## ERG6, Sterol 24-C-methyltransferase in Candida albicans [O74198]

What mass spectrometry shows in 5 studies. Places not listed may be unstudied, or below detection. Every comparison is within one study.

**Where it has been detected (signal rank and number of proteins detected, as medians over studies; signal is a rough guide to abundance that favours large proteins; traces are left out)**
* cultured cells; #700 of 3600 (3 studies, 660 to 750)
* bone marrow-derived macrophages (Mus musculus with Candida albicans); #1700 of 9300 (1 study)

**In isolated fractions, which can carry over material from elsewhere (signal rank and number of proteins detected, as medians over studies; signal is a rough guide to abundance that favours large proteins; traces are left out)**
* cultured cells, mitochondria; #120 of 2000 (1 study)

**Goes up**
* Candida albicans SC5314 cells | Spider medium vs YNB minimal medium | 1.6× (n=4)